# Liver lipids under lifelong high-fat versus control diet in mice lacking Hif1a in macrophages

Mice carrying floxed Hif1a and LysM-Cre, which removes Hif1a from macrophages, including Kupffer cells, and other myeloid cells, were born to mothers on a high-fat or control diet and kept on the same diet as their mother after weaning. Livers from adult males were perfused with PBS and analysed by shotgun lipidomics.

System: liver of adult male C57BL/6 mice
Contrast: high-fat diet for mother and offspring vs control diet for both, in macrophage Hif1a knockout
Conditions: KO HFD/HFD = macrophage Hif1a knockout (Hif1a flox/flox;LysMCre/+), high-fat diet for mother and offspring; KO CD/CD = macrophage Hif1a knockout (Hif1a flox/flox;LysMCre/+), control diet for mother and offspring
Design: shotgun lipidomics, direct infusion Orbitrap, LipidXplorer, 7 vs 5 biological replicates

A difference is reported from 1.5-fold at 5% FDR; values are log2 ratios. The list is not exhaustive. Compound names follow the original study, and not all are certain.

Of 360 compounds compared, 12 were higher and none lower in “KO HFD/HFD” than in “KO CD/CD”.

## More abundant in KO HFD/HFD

| Molecule | Log2 fold change | Same direction in |
| --- | --- | --- |
| TG 53:1 | +3.9 | 7/7 |
| TG 51:1 | +3.5 | 7/7 |
| TG 51:2 | +3.1 | 7/7 |
| TG 49:1 | +3.0 | 7/7 |
| TG 51:3 | +2.9 | 7/7 |
| TG 53:3 | +2.8 | 7/7 |
| TG 53:2 | +2.7 | 7/7 |
| TG 47:1 | +2.7 | 7/7 |
| TG 49:2 | +2.6 | 7/7 |
| TG 53:7 | +2.6 | 7/7 |
| DG 38:1 | +2.2 | 7/7 |

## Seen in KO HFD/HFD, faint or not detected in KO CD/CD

| Molecule | Replicates detected |
| --- | --- |
| SM 18:1;O2/20:0 | 6/7 |

Low-unsaturation triacylglycerols, many with odd carbon numbers (TG 53:1, 51:1, 49:1), rise most, together with DG 38:1. Loss of Hif1a in macrophages does not prevent this lipid accumulation when the offspring themselves eat a high-fat diet.